# Protein S100-A6 (S100A6) in Homo sapiens (entries 1 to 242 of 1212)

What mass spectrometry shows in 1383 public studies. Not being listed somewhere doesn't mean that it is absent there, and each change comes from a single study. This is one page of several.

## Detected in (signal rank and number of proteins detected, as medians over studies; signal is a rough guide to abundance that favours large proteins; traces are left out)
• alveolar type 2 epithelial cells	no. 2 of 2600 (1 study)
• amnion	no. 2 of 2100 (1 study)
• KGN cells	no. 3 of 4100 (3 studies, 2 to 89)
• bone marrow mesenchymal progenitor cells	no. 3 of 3500 (1 study)
• gastric tumor tissue	no. 2 of 1500 (1 study)
• pancreatic ductal adenocarcinoma xenograft (Homo sapiens with Mus musculus)	no. 3 of 2800 (1 study)
• testicular peritubular cells	no. 4 of 2600 (2 studies, 2 to 5)
• circulating osteoprogenitor cells	no. 4 of 2900 (1 study)
• transplanted colon organoids	no. 6 of 4700 (1 study)
• rectal cancer	no. 6 of 4000 (1 study)
• AGS cells	no. 7 of 5300 (3 studies, 3 to 8)
• 143B cells	no. 9 of 4500 (1 study)
• intestinal epithelial cell monolayers	no. 11 of 5500 (1 study)
• QH cells	no. 9 of 3500 (1 study)
• aortic smooth muscle cells	no. 12 of 5300 (1 study)
• endothelial colony forming cells	no. 16 of 8300 (1 study)
• colon goblet cells	no. 15 of 6800 (1 study)
• lung endothelial cells	no. 17 of 8500 (1 study)
• olfactory neuroepithelial cells	no. 10 of 2900 (1 study)
• kidney endothelial cells	no. 18 of 8500 (1 study)
• epithelial cells	no. 12 of 2900 (1 study)
• HFF-1 cells (Homo sapiens with Monkeypox virus)	no. 14 of 3000 (1 study)
• HMEC-1 cells	no. 15 of 3300 (1 study)
• blood outgrowth endothelial cells	no. 24 of 8300 (1 study)
• colorectal adenoma	no. 19 of 5200 (2 studies, 5 to 33)
• adipose-derived stem cells	no. 15 of 3100 (1 study)
• endometrial organoids	no. 9 of 1100 (1 study)
• brain endothelial cells	no. 27 of 8500 (1 study)
• liver endothelial cells	no. 27 of 8400 (1 study)
• CD4+ CAR-T cells	no. 21 of 5100 (1 study)
• lung adenocarcinoma cells	no. 23 of 5600 (3 studies, 9 to 280)
• H1944 cells	no. 16 of 2700 (1 study)
• BJ-5ta cells	no. 25 of 6400 (1 study)
• cardiac endothelial cells	no. 29 of 8400 (1 study)
• brown adipocytes	no. 18 of 3100 (1 study)
• gingival fibroblasts (Homo sapiens with Human alphaherpesvirus 1)	no. 24 of 5200 (1 study)
• aortic endothelial cells	no. 26 of 6100 (2 studies, 26 to 27)
• anterior lens capsule	no. 25 of 5500 (1 study)
• lung alveoli	no. 14 of 1700 (1 study)
• vertebra	no. 26 of 5700 (1 study)
• patient-derived glioblastoma cells	no. 22 of 4100 (1 study)
• gastric tumor stroma	no. 14 of 1500 (1 study)
• coronary artery smooth muscle cells	no. 22 of 3600 (2 studies, 13 to 30)
• dermal interstitial fluid	no. 13 of 1300 (1 study)
• maternal-fetal contact region	no. 13 of 1200 (1 study)
• HGEK-16 gingival keratinocytes (Homo sapiens with Aggregatibacter actinomycetemcomitans)	no. 22 of 3300 (1 study)
• synovial fibroblasts	no. 25 of 4100 (2 studies, 3 to 47)
• pelvis	no. 29 of 5400 (1 study)
• leukemic stem/progenitor cells	no. 37 of 7800 (1 study)
• colorectal tumor	no. 27 of 4000 (5 studies, 22 to 1000)
• bronchial epithelial cells	no. 26 of 3700 (3 studies, 11 to 87)
• HGEK-16 gingival keratinocytes (Homo sapiens with Aggregatibacter aphrophilus)	no. 25 of 3300 (1 study)
• HCC1937 cells	no. 28 of 4100 (1 study)
• Huh7 cells (Homo sapiens with Zika virus)	no. 19 of 1800 (1 study)
• HFF-1 cells	no. 31 of 4700 (4 studies, 16 to 140)
• HEL cells	no. 34 of 5500 (1 study)
• U251 cells	no. 34 of 5400 (3 studies, 34 to 94)
• bone marrow mesenchymal stromal cells	no. 32 of 4800 (2 studies, 31 to 34)
• lymph node	no. 21 of 2000 (1 study)
• skin mast cells	no. 26 of 2900 (1 study)
• nasal secretions	no. 18 of 1400 (1 study)
• PC-3 cells	no. 39 of 6400 (9 studies, middle half 36 to 490)
• skin-derived mast cells	no. 32 of 4100 (1 study)
• colon organoids	no. 29 of 3300 (3 studies, 10 to 310)
• A549-ACE2 cells (Homo sapiens with Severe acute respiratory syndrome-related coronavirus)	no. 38 of 5700 (1 study)
• gastric cancer cell lines	no. 44 of 7500 (1 study)
• head and neck squamous cell carcinoma tumor	no. 50 of 9200 (1 study)
• reticulocytes	no. 18 of 1200 (1 study)
• infrarenal aorta	no. 26 of 2300 (1 study)
• HGEK-16 gingival keratinocytes (Homo sapiens with Aggregatibacter aphrophilus with Aggregatibacter actinomycetemcomitans)	no. 31 of 3300 (1 study)
• honeycomb cyst airway	no. 32 of 3500 (1 study)
• enteroids	no. 43 of 6300 (1 study)
• RCC4 cells	no. 44 of 6300 (1 study)
• SKOV3-IP1 cells	no. 45 of 6300 (1 study)
• SK-MEL-2 cells	no. 46 of 6600 (1 study)
• H441 cells	no. 51 of 7600 (3 studies, 17 to 450)
• HGEK-16 gingival keratinocytes	no. 33 of 3100 (1 study)
• HPAC cells	no. 30 of 2400 (3 studies, 23 to 140)
• thyroid gland	no. 39 of 4000 (3 studies, 8 to 87)
• monocytes	no. 34 of 3000 (3 studies, 17 to 180)
• HPAF-II cells	no. 33 of 2700 (3 studies, 1 to 54)
• thrombus	no. 31 of 2300 (1 study)
• IMR-90 cells	no. 56 of 7500 (1 study)
• triple-negative breast cancer cells	no. 31 of 2300 (1 study)
• Huh7 cells (Homo sapiens with Dengue virus)	no. 28 of 1800 (1 study)
• skull	no. 43 of 4200 (2 studies, 24 to 62)
• intestinal organoid monolayers (Homo sapiens with microbial community)	no. 53 of 6300 (1 study)
• skin organoid epidermis	no. 56 of 7100 (1 study)
• melanoma tumor	no. 35 of 2700 (1 study)
• PANC-1 and stellate cell co-culture	no. 32 of 2200 (1 study)
• EGI-1 cells	no. 52 of 5800 (1 study)
• colon	no. 36 of 2700 (11 studies, middle half 18 to 73)
• MDA-MB-415 cells	no. 44 of 4000 (1 study)
• Huh7 cells (Homo sapiens with Poliovirus)	no. 30 of 1800 (1 study)
• H1975 cells	no. 39 of 3000 (1 study)
• colon submucosa/wall	no. 39 of 3000 (1 study)
• Capan-2 cells	no. 35 of 2400 (3 studies, 20 to 35)
• SK-HEP-1 cells	no. 43 of 3600 (1 study)
• mobilized peripheral blood CD34+ cells	no. 66 of 8300 (1 study)
• duodenum	no. 28 of 1500 (1 study)
• brain microvascular endothelial cells	no. 51 of 4900 (5 studies, 45 to 90)
• melanoma	no. 63 of 7300 (3 studies, 28 to 250)
• CD8+ CAR-T cells	no. 59 of 6400 (1 study)
• memory T cells	no. 55 of 5500 (1 study)
• pancreatic cancer cell lines	no. 44 of 3500 (1 study)
• mature scar	no. 28 of 1400 (1 study)
• lung microvascular endothelial cells	no. 51 of 4600 (1 study)
• gastric tumor tissue immune cells	no. 31 of 1600 (1 study)
• dermal fibroblasts	no. 56 of 5300 (10 studies, middle half 32 to 300)
• epithelium overlying fibroblastic foci	no. 39 of 2500 (1 study)
• intracranial artery	no. 16 of 420 (1 study)
• CFPAC-1 cells	no. 37 of 2200 (2 studies, 25 to 49)
• SiHa cells (Homo sapiens with Human papillomavirus type 16)	no. 50 of 3900 (1 study)
• DU145 cells	no. 63 of 6200 (2 studies, 3 to 120)
• myoblasts (Homo sapiens with Zika virus)	no. 46 of 3300 (1 study)
• cardiac fibroblasts	no. 51 of 3900 (1 study)
• neuroblastoma cells	no. 23 of 800 (1 study)
• foreskin fibroblasts	no. 45 of 3000 (3 studies, 17 to 250)
• pelvis bone marrow	no. 61 of 5500 (1 study)
• SW1990 cells	no. 69 of 7000 (1 study)
• Panc 10.05 cells	no. 61 of 5500 (1 study)
• EBC-1 cells	no. 60 of 5000 (2 studies, 25 to 94)
• adipose tissue mast cells	no. 46 of 3000 (1 study)
• MRC-5 cells	no. 51 of 3500 (3 studies, 41 to 320)
• Panc-1 cells	no. 64 of 5600 (8 studies, middle half 26 to 82)
• ovarian tumor	no. 75 of 7300 (3 studies, 6 to 190)
• MCF10A cells	no. 52 of 3400 (11 studies, middle half 26 to 64)
• air-liquid interface bronchial epithelial cultures (Homo sapiens with Rhinovirus C)	no. 39 of 1900 (1 study)
• skull bone marrow	no. 59 of 4300 (1 study)
• AsPC-1 cells	no. 57 of 4000 (3 studies, 26 to 78)
• HSMM-C3 cells	no. 59 of 4100 (1 study)
• skin fibroblasts	no. 59 of 4100 (8 studies, middle half 50 to 140)
• umbilical vein endothelial cells	no. 60 of 4100 (6 studies, 6 to 150)
• patient-derived tumoroids	no. 77 of 6600 (1 study)
• ascending colon	no. 45 of 2300 (1 study)
• menstrual blood-derived mesenchymal stem cells	no. 34 of 1300 (1 study)
• liver metastasis	no. 80 of 7000 (1 study)
• BEAS-2B cells	no. 40 of 1700 (2 studies, 22 to 58)
• distal colon	no. 38 of 1600 (1 study)
• proximal colon	no. 38 of 1600 (1 study)
• NCI-H2030 cells	no. 72 of 5600 (2 studies, 17 to 130)
• OVCAR-3 cells	no. 76 of 6000 (2 studies, 71 to 80)
• astrocytes	no. 62 of 4000 (3 studies, 10 to 2100)
• LN-18 cells	no. 47 of 2300 (1 study)
• LPS141 cells	no. 85 of 6600 (1 study)
• pancreatic stroma	no. 47 of 2000 (1 study)
• HT-29 cells	no. 92 of 7100 (6 studies, 16 to 1600)
• glioma stem cells	no. 92 of 7000 (3 studies, 83 to 180)
• OE33 cells	no. 74 of 4600 (2 studies, 12 to 140)
• dental pulp stem cells	no. 73 of 4400 (1 study)
• A375 cells	no. 82 of 5500 (15 studies, middle half 44 to 160)
• SK-BR-3 cells	no. 83 of 5600 (3 studies, 17 to 1400)
• LS180 cells	no. 120 of 11000 (1 study)
• luminal progenitor cells	no. 88 of 5800 (1 study)
• fibroblastic foci	no. 52 of 2000 (2 studies, 21 to 82)
• KKU-100 cells	no. 13 of 130 (1 study)
• seminal vesicle	no. 50 of 1800 (1 study)
• jejunal enteroids	no. 96 of 6700 (1 study)
• RPTEC/TERT1 cells	no. 75 of 4000 (1 study)
• small airway	no. 62 of 2600 (1 study)
• saliva (microbial community with Homo sapiens)	no. 45 of 1400 (1 study)
• colon mucosa	no. 74 of 3700 (4 studies, 24 to 570)
• monocyte-derived macrophages	no. 80 of 4300 (9 studies, middle half 35 to 160)
• ovary	no. 74 of 3600 (2 studies, 40 to 110)
• H1792 cells	no. 66 of 2900 (1 study)
• ocular surface	no. 49 of 1600 (1 study)
• dermal lymphatic endothelial cells	no. 84 of 4600 (1 study)
• PSN1 cells	no. 120 of 8900 (1 study)
• BLM cells	no. 110 of 7700 (1 study)
• trigeminal ganglion	no. 60 of 2300 (1 study)
• kidney tubular epithelial cells	no. 120 of 9200 (1 study)
• blood	no. 39 of 950 (3 studies, 38 to 89)
• subcutaneous adipose tissue	no. 70 of 3100 (4 studies, 22 to 1300)
• lung airway cells	no. 49 of 1500 (1 study)
• embryo	no. 44 of 1200 (1 study)
• alveoli	no. 48 of 1400 (1 study)
• SET-2 cells	no. 99 of 5900 (1 study)
• femoral artery	no. 78 of 3600 (1 study)
• MSTO-211H spheroids	no. 25 of 360 (1 study)
• pancreatic ductal adenocarcinoma cells	no. 50 of 1400 (1 study)
• HCA2 fibroblasts	no. 59 of 2000 (1 study)
• H460 cells	no. 74 of 3000 (1 study)
• N/TERT keratinocytes	no. 93 of 4700 (1 study)
• esophageal epithelium	no. 68 of 2500 (1 study)
• DKFZ-BT66 cells	no. 100 of 5700 (1 study)
• anus	no. 69 of 2600 (1 study)
• SW1463 cells	no. 130 of 8600 (1 study)
• endometrium	no. 87 of 4000 (1 study)
• pancreatic stellate cells	no. 71 of 2600 (2 studies, 50 to 92)
• bronchial epithelial cells (Homo sapiens with Severe acute respiratory syndrome coronavirus 2)	no. 100 of 5400 (1 study)
• naive T cells	no. 100 of 5400 (1 study)
• UT-7 cells	no. 110 of 5900 (1 study)
• OE19 cells	no. 81 of 3200 (1 study)
• vertebra bone marrow	no. 100 of 5400 (1 study)
• MDA-MB-231 cells	no. 92 of 4100 (39 studies, middle half 30 to 350)
• red blood cells	no. 32 of 520 (8 studies, middle half 16 to 84)
• tumor pericytes	no. 110 of 5600 (1 study)
• bronchial epithelial cells (Homo sapiens with Severe acute respiratory syndrome-related coronavirus)	no. 110 of 5400 (1 study)
• MIA PaCa-2 cells	no. 100 of 5100 (13 studies, middle half 44 to 290)
• intestinal organoids	no. 50 of 1200 (2 studies, 37 to 64)
• HT-1080 cells	no. 100 of 5000 (5 studies, 12 to 780)
• skin dermal-epidermal junction	no. 45 of 920 (1 study)
• cholangiocytes	no. 130 of 7500 (1 study)
• tear fluid	no. 73 of 2400 (7 studies, 15 to 210)
• MelJuSo cells	no. 110 of 5000 (2 studies, 23 to 190)
• terminal ileum	no. 59 of 1500 (1 study)
• H4 neuroglioma cells	no. 89 of 3500 (1 study)
• pancreatic cancer cells	no. 120 of 6300 (1 study)
• A549 cells (Homo sapiens with Influenza A virus)	no. 130 of 7100 (4 studies, 9 to 460)
• olfactory bulb	no. 89 of 3300 (1 study)
• bone marrow leukemic blasts	no. 72 of 2200 (1 study)
• CHME3 cells	no. 95 of 3800 (1 study)
• HUVEC	no. 110 of 5400 (6 studies, 46 to 660)
• LS1034 cells	no. 140 of 7900 (1 study)
• intermediate monocytes	no. 100 of 4100 (1 study)
• endometrial stromal cells	no. 57 of 1300 (1 study)
• HFF-1 cells (Homo sapiens with Human betaherpesvirus 5)	no. 110 of 5100 (1 study)
• urothelial cells (Homo sapiens with BK polyomavirus)	no. 140 of 7500 (1 study)
• bone marrow reticulocytes	no. 70 of 1700 (1 study)
• low-grade serous ovarian carcinoma cell lines	no. 120 of 5500 (1 study)
• keratinocytes	no. 110 of 4100 (6 studies, 3 to 2300)
• 3D intestinal model (Homo sapiens with Entamoeba histolytica)	no. 60 of 1200 (1 study)
• neutrophils	no. 92 of 2900 (5 studies, 26 to 290)
• WM989-A6-G3 cells	no. 29 of 280 (1 study)
• high-grade glioma	no. 100 of 3500 (2 studies, 92 to 110)
• urothelial cells	no. 150 of 7500 (1 study)
• stem cell-derived islets	no. 120 of 4700 (1 study)
• lung	no. 100 of 3100 (11 studies, middle half 18 to 200)
• nasal mucosa	no. 94 of 2400 (2 studies, 62 to 120)
• Hs68 cells	no. 65 of 1200 (1 study)
• fibroblasts (Homo sapiens with Murine respirovirus)	no. 160 of 7300 (1 study)
• liver sinusoidal endothelial cells	no. 160 of 6800 (1 study)
• SaOS-2 cells	no. 140 of 5400 (2 studies, 130 to 150)
• C3A cells	no. 120 of 3400 (1 study)
• exocrine pancreas parenchyma	no. 98 of 2500 (1 study)
• appendix	no. 89 of 2000 (1 study)
• blood neutrophils	no. 120 of 3800 (9 studies, middle half 110 to 220)
• epidermis	no. 88 of 1900 (3 studies, 22 to 340)
• GAMG cells	no. 170 of 7000 (2 studies, 120 to 220)
• U-87 MG cells	no. 150 of 5200 (4 studies, 16 to 430)
• visceral adipose tissue	no. 99 of 2300 (3 studies, 54 to 220)
• RPE1 cells	no. 110 of 3000 (6 studies, 8 to 660)